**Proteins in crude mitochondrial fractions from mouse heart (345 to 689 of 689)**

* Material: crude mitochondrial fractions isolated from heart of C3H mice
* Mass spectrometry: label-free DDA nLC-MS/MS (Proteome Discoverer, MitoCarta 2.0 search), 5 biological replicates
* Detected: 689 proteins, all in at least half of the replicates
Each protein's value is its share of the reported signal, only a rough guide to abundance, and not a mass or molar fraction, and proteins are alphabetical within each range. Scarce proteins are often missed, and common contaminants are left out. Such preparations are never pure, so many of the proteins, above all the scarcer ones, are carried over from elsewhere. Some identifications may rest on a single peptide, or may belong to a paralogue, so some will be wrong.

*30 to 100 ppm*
* Aass [Q99K67] | usual location: mitochondrion
* Abcb7 [Q61102] | usual location: mitochondrion
* Abcd3 [P55096] | usual location: peroxisome
* Acox3 [Q9EPL9] | usual location: peroxisome
* Acsf3 [Q3URE1] | usual location: mitochondrion
* Adhfe1 [Q8R0N6] | usual location: mitochondrion
* Afg3l1 [Q920A7] | usual location: mitochondrion
* Agk [Q9ESW4] | usual location: mitochondrion
* Aifm2 [Q8BUE4] | usual location: lipid droplet and cell membrane
* Akr7a2 [Q8CG76] | usual location: mitochondrion and Golgi
* Aldh3a2 [P47740] | usual location: membrane and microsome membrane
* Aldh9a1 [Q9JLJ2] | usual location: cytoplasm and cytosol
* Amt [Q8CFA2] | usual location: mitochondrion
* Bckdk [O55028] | usual location: mitochondrion
* Cbr2 [P08074] | usual location: mitochondrion
* Chchd1 [Q9CQA6] | usual location: mitochondrion and nucleus
* Chchd6 [Q91VN4] | usual location: mitochondrion
* Clpb [Q60649] | usual location: mitochondrion
* Cmc2 [Q8K199] | usual location: mitochondrion
* Cox17 [P56394] | usual location: mitochondrion and cytoplasm
* Cox8b [P48772] | usual location: mitochondrion
* Cpox [P36552] | usual location: mitochondrion
* Cryz [P47199] | usual location: cytoplasm
* Cyb5b [Q9CQX2] | usual location: mitochondrion
* D2hgdh [Q8CIM3] | usual location: mitochondrion
* Dap3 [Q9ER88] | usual location: mitochondrion
* Dhrs1 [Q99L04] | usual location: endoplasmic reticulum
* Dmgdh [Q9DBT9] | usual location: mitochondrion
* Ears2 [Q9CXJ1] | usual location: mitochondrion
* Echdc3 [Q9D7J9] | usual location: mitochondrion
* Endog [O08600] | usual location: mitochondrion
* Fam136a [Q9CR98]
* Fasn [P19096] | usual location: cytoplasm and melanosome
* Fxn [O35943] | usual location: mitochondrion and cytoplasm
* Gatm [Q9D964] | usual location: mitochondrion
* Gcsh [Q91WK5] | usual location: mitochondrion
* Gk [Q64516] | usual location: mitochondrion and nucleus
* Glod4 [Q9CPV4] | usual location: mitochondrion
* Glyat [Q91XE0] | usual location: mitochondrion
* Gpx1 [P11352] | usual location: cytoplasm and mitochondrion
* Gpx4 [O70325] | usual location: mitochondrion and cytoplasm
* Grsf1 [Q8C5Q4] | usual location: mitochondrion
* Gsr [P47791] | usual location: mitochondrion and cytoplasm
* Htra2 [Q9JIY5] | usual location: mitochondrion
* Isca1 [Q9D924] | usual location: mitochondrion
* Isca2 [Q9DCB8] | usual location: mitochondrion
* Isoc2a [P85094] | usual location: cytoplasm and nucleus
* Lypla1 [P97823] | usual location: cytoplasm and cell membrane
* Lyrm7 [Q9DA03] | usual location: mitochondrion
* Maip1 [Q8BHE8] | usual location: mitochondrion
* Mcat [Q8R3F5] | usual location: mitochondrion
* Mecr [Q9DCS3] | usual location: mitochondrion
* Mgst3 [Q9CPU4] | usual location: mitochondrion
* Mrpl11 [Q9CQF0] | usual location: mitochondrion
* Mrpl14 [Q9D1I6] | usual location: mitochondrion
* Mrpl17 [Q9D8P4] | usual location: mitochondrion
* Mrpl19 [Q9D338] | usual location: mitochondrion
* Mrpl2 [Q9D773] | usual location: mitochondrion
* Mrpl22 [Q8BU88] | usual location: mitochondrion
* Mrpl24 [Q9CQ06] | usual location: mitochondrion
* Mrpl33 [Q9CQP0] | usual location: mitochondrion
* Mrpl41 [Q9CQN7] | usual location: mitochondrion
* Mrpl45 [Q9D0Q7] | usual location: mitochondrion
* Mrpl47 [Q8K2Y7] | usual location: mitochondrion
* Mrpl49 [Q9CQ40] | usual location: mitochondrion
* Mrpl53 [Q9D1H8] | usual location: mitochondrion
* Mrpl58 [Q8R035] | usual location: mitochondrion
* Mrpl9 [Q99N94] | usual location: mitochondrion
* Mrps16 [Q9CPX7] | usual location: mitochondrion
* Mrps18a [Q99N85] | usual location: mitochondrion
* Mrps23 [Q8VE22] | usual location: mitochondrion
* Mrps27 [Q8BK72] | usual location: cytoplasm and mitochondrion
* Mrps30 [Q9D0G0] | usual location: mitochondrion
* Mrps35 [Q8BJZ4] | usual location: mitochondrion
* Mrps7 [Q80X85] | usual location: mitochondrion
* Mterf2 [Q8BKY8] | usual location: mitochondrion
* Mtnd4 [P03911] | usual location: mitochondrion
* Mtres1 [Q9CQF4] | usual location: mitochondrion
* Nadk2 [Q8C5H8] | usual location: mitochondrion
* Ndufa1 [O35683] | usual location: mitochondrion
* Ndufaf1 [Q9CWX2] | usual location: mitochondrion
* Ndufaf4 [Q9D1H6] | usual location: mitochondrion and membrane
* Ndufaf5 [A2APY7] | usual location: mitochondrion
* Nmnat3 [Q99JR6] | usual location: mitochondrion
* NP_001164983 (GeneID:380698 Obscn)
* NP_034813
* NP_035597
* NP_038632
* NP_080774
* NP_082195
* Opa3 [Q505D7] | usual location: mitochondrion
* Pcbd2 [Q9CZL5]
* Phyh [O35386] | usual location: peroxisome
* Pnpla8 [Q8K1N1] | usual location: endoplasmic reticulum and mitochondrion
* Poldip2 [Q91VA6] | usual location: mitochondrion and nucleus
* Pptc7 [Q6NVE9] | usual location: mitochondrion
* Prdx2 [Q61171] | usual location: cytoplasm
* Ptges2 [Q8BWM0] | usual location: Golgi and nucleus
* Rab35 [Q6PHN9] | usual location: cell membrane and membrane
* Rdh13 [Q8CEE7] | usual location: mitochondrion
* Rdh14 [Q9ERI6]
* Rexo2 [Q9D8S4] | usual location: mitochondrion and cytoplasm
* Rhot1 [Q8BG51] | usual location: mitochondrion
* Rhot2 [Q8JZN7] | usual location: mitochondrion
* Sars2 [Q9JJL8] | usual location: mitochondrion
* Sco2 [Q8VCL2] | usual location: mitochondrion
* Sirt3 [Q8R104] | usual location: mitochondrion and cytoplasm
* Slc16a1 [P53986] | usual location: cell membrane and basolateral cell membrane
* Slc25a46 [Q9CQS4] | usual location: mitochondrion
* Slirp [Q9D8T7] | usual location: mitochondrion and nucleus
* Snd1 [Q78PY7] | usual location: cytoplasm and nucleus
* Spryd4 [Q91WK1]
* Stom [P54116] | usual location: cell membrane and cytoplasm
* Stoml2 [Q99JB2] | usual location: cell membrane and mitochondrion
* Timm10b [Q9WV96] | usual location: mitochondrion
* Timm21 [Q8CCM6] | usual location: mitochondrion
* Timm8a1 [Q9WVA2] | usual location: mitochondrion
* Tmem143 [Q8VD26] | usual location: membrane
* Tmlhe [Q91ZE0] | usual location: mitochondrion
* Tomm5 [B1AXP6] | usual location: mitochondrion
* Tomm70 [Q9CZW5] | usual location: mitochondrion
* Tpi1 [P17751] | usual location: cytoplasm
* Tubb3 [Q9ERD7] | usual location: cytoplasm and cytoskeleton
* Yme1l1 [O88967] | usual location: mitochondrion

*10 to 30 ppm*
* Aars2 [Q14CH7] | usual location: mitochondrion
* Abat [P61922] | usual location: mitochondrion
* Abcb10 [Q9JI39] | usual location: mitochondrion
* Abcd2 [Q61285] | usual location: peroxisome
* Abhd10 [Q6PE15] | usual location: mitochondrion
* Acsm5 [Q8BGA8] | usual location: mitochondrion
* Acyp2 [P56375]
* Aldh7a1 [Q9DBF1] | usual location: cytoplasm and cytosol
* Bcl2l13 [P59017] | usual location: mitochondrion
* Bnip3 [O55003] | usual location: mitochondrion
* Cars2 [Q8BYM8] | usual location: mitochondrion
* Cbr3 [Q8K354] | usual location: cytoplasm
* Ccdc51 [Q3URS9] | usual location: mitochondrion
* Ckmt1 [P30275] | usual location: mitochondrion
* Cmc1 [Q9CPZ8] | usual location: mitochondrion
* Coa6 [Q8BGD8] | usual location: mitochondrion
* Coq10b [Q3THF9] | usual location: mitochondrion
* Coq4 [Q8BGB8] | usual location: mitochondrion
* Cpt1a [P97742] | usual location: mitochondrion
* Dars2 [Q8BIP0] | usual location: mitochondrion
* Dcakd [Q8BHC4]
* Dmac2l [Q9CRA7] | usual location: mitochondrion
* Dnaja3 [Q99M87] | usual location: mitochondrion and cytoplasm
* Dut [Q9CQ43] | usual location: nucleus
* Echdc1 [Q9D9V3] | usual location: cytoplasm and cytosol
* Fis1 [Q9CQ92] | usual location: mitochondrion and peroxisome
* Gadd45gip1 [Q9CR59] | usual location: mitochondrion and nucleus
* Gatb [Q99JT1] | usual location: mitochondrion
* Gatc [Q8CBY0] | usual location: mitochondrion
* Gls [D3Z7P3] | usual location: mitochondrion and cytoplasm
* Hagh [Q99KB8] | usual location: mitochondrion and cytoplasm
* Hars2 [Q99KK9] | usual location: mitochondrion
* Hdhd5 [Q91WM2]
* Hebp1 [Q9R257] | usual location: cytoplasm
* Hscb [Q8K3A0] | usual location: cytoplasm and mitochondrion
* Lias [Q99M04] | usual location: mitochondrion
* Lonp2 [Q9DBN5] | usual location: peroxisome
* Mcu [Q3UMR5] | usual location: mitochondrion
* Mff [Q6PCP5] | usual location: mitochondrion and peroxisome
* Mfn1 [Q811U4] | usual location: mitochondrion
* Mipep [A6H611] | usual location: mitochondrion
* Mmab [Q9D273] | usual location: mitochondrion
* Mpv17 [P19258] | usual location: mitochondrion
* Mrpl13 [Q9D1P0] | usual location: mitochondrion
* Mrpl16 [Q99N93] | usual location: mitochondrion
* Mrpl18 [Q9CQL5] | usual location: mitochondrion
* Mrpl21 [Q9D1N9] | usual location: mitochondrion
* Mrpl23 [O35972] | usual location: mitochondrion
* Mrpl27 [Q99N92] | usual location: mitochondrion
* Mrpl32 [Q9DCI9] | usual location: mitochondrion
* Mrpl38 [Q8K2M0] | usual location: mitochondrion
* Mrpl4 [Q9DCU6] | usual location: mitochondrion
* Mrpl40 [Q9Z2Q5] | usual location: mitochondrion
* Mrpl42 [Q9CPV3] | usual location: mitochondrion
* Mrpl44 [Q9CY73] | usual location: mitochondrion
* Mrpl50 [Q8VDT9] | usual location: mitochondrion
* Mrpl55 [Q9CZ83] | usual location: mitochondrion
* Mrpl57 [Q9CQF8] | usual location: mitochondrion
* Mrps15 [Q9DC71] | usual location: mitochondrion
* Mrps17 [Q9CQE3] | usual location: mitochondrion
* Mrps2 [Q924T2] | usual location: mitochondrion
* Mrps21 [P58059] | usual location: mitochondrion
* Mrps26 [Q80ZS3] | usual location: mitochondrion
* Mrps31 [Q61733] | usual location: mitochondrion
* Mrps5 [Q99N87] | usual location: mitochondrion
* Mrps6 [P58064] | usual location: mitochondrion
* Mrps9 [Q9D7N3] | usual location: mitochondrion
* mt-Nd2 [P03893] | usual location: mitochondrion
* Mtch1 [Q791T5] | usual location: mitochondrion
* Mtif2 [Q91YJ5] | usual location: mitochondrion
* Ndufaf6 [A2AIL4] | usual location: mitochondrion
* Ndufaf8 [A2AMZ4] | usual location: mitochondrion
* Nit1 [Q8VDK1] | usual location: mitochondrion and cytoplasm
* Nme3 [Q9WV85] | usual location: mitochondrion and cytoplasm
* NP_001033088
* NP_001093208 (GeneID:246738 Dnajc28)
* NP_001139684
* NP_038659
* Nudt6 [Q8CH40] | usual location: cytoplasm and nucleus
* Nudt8 [Q9CR24] | usual location: mitochondrion
* Oma1 [Q9D8H7] | usual location: mitochondrion
* Oxa1l [Q8BGA9] | usual location: mitochondrion
* Oxld1 [Q9CR10]
* Pdf [S4R2K0] | usual location: mitochondrion
* Pdp1 [Q3UV70] | usual location: mitochondrion
* Pdpr [Q7TSQ8] | usual location: mitochondrion
* Ppox [P51175] | usual location: mitochondrion
* Prdx4 [O08807] | usual location: cytoplasm and endoplasmic reticulum
* Prodh [Q9WU79] | usual location: mitochondrion
* Ptcd2 [Q8R3K3] | usual location: mitochondrion
* Ptcd3 [Q14C51] | usual location: mitochondrion
* Qdpr [Q8BVI4]
* Rmdn3 [Q3UJU9] | usual location: mitochondrion and cytoplasm
* Selenoo [Q9DBC0] | usual location: mitochondrion
* Sfxn3 [Q91V61] | usual location: mitochondrion
* Slc25a10 [Q9QZD8] | usual location: mitochondrion
* Slc25a29 [Q8BL03] | usual location: mitochondrion
* Slc25a31 [Q3V132] | usual location: mitochondrion and membrane
* Sugct [Q7TNE1] | usual location: mitochondrion
* Supv3l1 [Q80YD1] | usual location: nucleus and mitochondrion
* Surf1 [P09925] | usual location: mitochondrion
* Synj2bp [Q9D6K5] | usual location: mitochondrion and cytoplasm
* Tars2 [Q3UQ84] | usual location: mitochondrion
* Tefm [Q5SSK3] | usual location: mitochondrion
* Timm13 [P62075] | usual location: mitochondrion
* Timm22 [Q9CQ85] | usual location: mitochondrion
* Timmdc1 [Q8BUY5] | usual location: mitochondrion
* Tkt [P40142]
* Tmem177 [Q8BPE4] | usual location: mitochondrion
* Tmem65 [Q4VAE3] | usual location: cell membrane and mitochondrion
* Tomm22 [Q9CPQ3] | usual location: mitochondrion
* Trmu [Q9DAT5] | usual location: mitochondrion
* Txn2 [P97493] | usual location: mitochondrion
* Ucp3 [P56501] | usual location: mitochondrion
* Uqcc2 [Q9CQY6] | usual location: mitochondrion
* Uqcc4 [Q6RUT7] | usual location: mitochondrion
* Vars2 [Q3U2A8] | usual location: mitochondrion

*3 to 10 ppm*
* Acaca (Acetyl-CoA carboxylase 1) [Q5SWU9] | usual location: cytoplasm and cytosol
* Acsl4 (Long-chain-fatty-acid--CoA ligase 4) [Q9QUJ7] | usual location: mitochondrion and peroxisome
* Acss3 (Acyl-CoA synthetase short-chain family member 3, mitochondrial) [Q14DH7] | usual location: mitochondrion
* Atp5mk (ATP synthase F(0) complex subunit k, mitochondrial) [Q78IK2] | usual location: mitochondrion
* Atpaf2 (ATP synthase mitochondrial F1 complex assembly factor 2) [Q91YY4] | usual location: mitochondrion
* Bcs1l (Mitochondrial chaperone BCS1) [Q9CZP5] | usual location: mitochondrion
* Cisd2 (CDGSH iron-sulfur domain-containing protein 2) [Q9CQB5] | usual location: endoplasmic reticulum and mitochondrion
* Coa5 (Cytochrome c oxidase assembly factor 5) [Q99M07]
* Cox8a (Cytochrome c oxidase subunit 8A, mitochondrial) [Q64445] | usual location: mitochondrion
* Dguok (Deoxyguanosine kinase, mitochondrial) [Q9QX60] | usual location: mitochondrion and cytoplasm
* Dhrs7b (Dehydrogenase/reductase SDR family member 7B) [Q99J47] | usual location: endoplasmic reticulum
* Emc2 (ER membrane protein complex subunit 2) [Q9CRD2] | usual location: endoplasmic reticulum
* Fabp1 (Fatty acid-binding protein, liver) [P12710] | usual location: cytoplasm
* Fam210a (Protein FAM210A) [Q8BGY7] | usual location: membrane and mitochondrion
* Foxred1 (FAD-dependent oxidoreductase domain-containing protein 1) [Q3TQB2] | usual location: mitochondrion
* Gars1 (Glycine--tRNA ligase) [Q9CZD3] | usual location: cytoplasm and mitochondrion
* Gcat (2-amino-3-ketobutyrate coenzyme A ligase, mitochondrial) [O88986] | usual location: mitochondrion and nucleus
* Gfer (FAD-linked sulfhydryl oxidase ALR) [P56213] | usual location: mitochondrion
* Gldc (Glycine dehydrogenase (decarboxylating), mitochondrial) [Q91W43] | usual location: mitochondrion
* Glrx2 (Glutaredoxin-2, mitochondrial) [Q923X4] | usual location: mitochondrion and nucleus
* Gpam (Glycerol-3-phosphate acyltransferase 1, mitochondrial) [Q61586] | usual location: mitochondrion
* Gpt2 (Alanine aminotransferase 2) [Q8BGT5]
* Hint1 (Adenosine 5'-monophosphoramidase HINT1) [P70349] | usual location: cytoplasm and nucleus
* Hint3 (Adenosine 5'-monophosphoramidase HINT3) [Q9CPS6] | usual location: cytoplasm and nucleus
* Immt (MICOS complex subunit Mic60) [Q8CAQ8] | usual location: mitochondrion
* Kmo (Kynurenine 3-monooxygenase) [Q91WN4] | usual location: mitochondrion
* Lipt1 (Lipoyl amidotransferase LIPT1, mitochondrial) [Q8VCM4] | usual location: mitochondrion
* Lipt2 (Octanoyl-[acyl-carrier-protein]:protein N-octanoyltransferase LIPT2, mitochondrial) [Q9D009] | usual location: mitochondrion
* Mars2 (Methionine--tRNA ligase, mitochondrial) [Q499X9] | usual location: mitochondrion
* Mocs1 (Molybdenum cofactor biosynthesis protein 1) [Q5RKZ7]
* Mrpl30 (Large ribosomal subunit protein uL30m) [Q9D7N6] | usual location: mitochondrion
* Mrps18b (Small ribosomal subunit protein mS40) [Q99N84] | usual location: mitochondrion
* Mrps24 (Small ribosomal subunit protein uS3m) [Q9CQV5] | usual location: mitochondrion
* Mrps25 (Small ribosomal subunit protein mS25) [Q9D125] | usual location: mitochondrion
* mt-Nd3 (NADH-ubiquinone oxidoreductase chain 3) [P03899] | usual location: mitochondrion
* Mtg1 (Mitochondrial ribosome-associated GTPase 1) [Q8R2R6] | usual location: mitochondrion
* Mtpap (Poly(A) RNA polymerase, mitochondrial) [Q9D0D3] | usual location: cytoplasm and mitochondrion
* Nipsnap3b (Protein NipSnap homolog 3B) [Q9CQE1] | usual location: cytoplasm and cytosol
* NP_001027021
* NP_001028769
* NP_001140162
* NP_058561 (GeneID:53415 Htatip2)
* NP_058593
* NP_082172 (GeneID:71743 Coasy)
* NP_598531
* NP_780538 (GeneID:103172 Chchd10)
* NP_904330
* Nt5dc3 (5'-nucleotidase domain-containing protein 3) [Q3UHB1]
* Nubpl (Iron-sulfur cluster transfer protein NUBPL) [Q9CWD8] | usual location: mitochondrion
* Paics (Bifunctional phosphoribosylaminoimidazole carboxylase/phosphoribosylaminoimidazole succinocarboxamide synthetase) [Q9DCL9]
* Pck2 (Phosphoenolpyruvate carboxykinase [GTP], mitochondrial) [Q8BH04] | usual location: mitochondrion
* Pdk3 ([Pyruvate dehydrogenase (acetyl-transferring)] kinase isozyme 3, mitochondrial) [Q922H2] | usual location: mitochondrion
* Pdp2 ([Pyruvate dehydrogenase [acetyl-transferring]]-phosphatase 2, mitochondrial) [Q504M2] | usual location: mitochondrion
* Pgam5 (Serine/threonine-protein phosphatase PGAM5, mitochondrial) [Q8BX10] | usual location: mitochondrion
* Pisd (Phosphatidylserine decarboxylase proenzyme, mitochondrial) [Q8BSF4] | usual location: mitochondrion and cytoplasm
* Prdx6 (Peroxiredoxin-6) [O08709] | usual location: cytoplasm and lysosome
* Prodh2 (Hydroxyproline dehydrogenase) [Q8VCZ9]
* Prxl2a (Peroxiredoxin-like 2A) [Q9CYH2] | usual location: cytoplasm and secreted
* Ptpmt1 (Phosphatidylglycerophosphatase and protein-tyrosine phosphatase 1) [Q66GT5] | usual location: mitochondrion
* Ptrh2 (Peptidyl-tRNA hydrolase 2, mitochondrial) [Q8R2Y8] | usual location: mitochondrion
* Q0VG49 (Uncharacterized protein C15orf61 homolog) | usual location: secreted
* Rdh11 (Retinol dehydrogenase 11) [Q9QYF1] | usual location: endoplasmic reticulum
* Sdhaf1 (Succinate dehydrogenase assembly factor 1, mitochondrial) [Q3U276] | usual location: mitochondrion
* TCAIM (T-cell activation inhibitor, mitochondrial) [Q66JZ4] | usual location: mitochondrion
* Tfb1m (Dimethyladenosine transferase 1, mitochondrial) [Q8JZM0] | usual location: mitochondrion
* Triap1 (TP53-regulated inhibitor of apoptosis 1) [Q9D8Z2] | usual location: mitochondrion
* Trmt10c (tRNA methyltransferase 10 homolog C) [Q3UFY8] | usual location: mitochondrion
* Txndc12 (Thioredoxin domain-containing protein 12) [Q9CQU0] | usual location: endoplasmic reticulum
* Txnrd1 (Thioredoxin reductase 1, cytoplasmic) [Q9JMH6] | usual location: cytoplasm
* Tysnd1 (Peroxisomal leader peptide-processing protease) [Q9DBA6] | usual location: peroxisome
* Wars2 (Tryptophan--tRNA ligase, mitochondrial) [Q9CYK1] | usual location: mitochondrion

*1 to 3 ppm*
* Aco1 [P28271] | usual location: cytoplasm and cytosol
* Acox1 [Q9R0H0] | usual location: peroxisome
* Aldh1l1 [Q8R0Y6] | usual location: cytoplasm and cytosol
* Chchd5 [Q9CQP3] | usual location: mitochondrion
* Clic4 [Q9QYB1] | usual location: cytoplasm and cytoskeleton
* Cox11 [Q6P8I6] | usual location: mitochondrion
* Crls1 [Q80ZM8] | usual location: mitochondrion
* Dnajc15 [Q78YY6] | usual location: mitochondrion
* Immp2l [Q8BPT6] | usual location: mitochondrion
* Mrpl10 [Q3TBW2] | usual location: mitochondrion
* Nags [Q8R4H7] | usual location: mitochondrion
* NP_112419
* Pxmp2 [P42925] | usual location: peroxisome
* Pyurf [Q9D1C3] | usual location: mitochondrion
* Rars2 [Q3U186] | usual location: mitochondrion
* Shmt1 [P50431] | usual location: cytoplasm
* Slc25a15 [Q9WVD5] | usual location: mitochondrion
* Slc25a16 [Q8C0K5] | usual location: mitochondrion
* Slc25a35 [Q5SWT3] | usual location: mitochondrion

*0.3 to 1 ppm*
* Aldh1a7 [O35945] | usual location: cytoplasm
* Atp5if1 [O35143] | usual location: mitochondrion
* Comtd1 [Q8BIG7] | usual location: membrane
* Elac2 [Q80Y81] | usual location: mitochondrion and nucleus
* Mettl15 [Q9DCL4] | usual location: mitochondrion
* Mrps14 [Q9CR88] | usual location: mitochondrion
* Mrs2 [Q5NCE8] | usual location: mitochondrion
* Pxmp4 [Q9JJW0] | usual location: peroxisome
* Rab11fip5 [Q8R361] | usual location: cytoplasm and recycling endosome membrane
* Rab5if [Q9CQT9] | usual location: endoplasmic reticulum and mitochondrion
* Sfxn5 [Q925N0] | usual location: mitochondrion
* Them4 [Q3UUI3] | usual location: cell membrane and cell projection
* Tmem205 [Q91XE8] | usual location: membrane

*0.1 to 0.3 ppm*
* Vdac3 [Q60931] | usual location: mitochondrion and membrane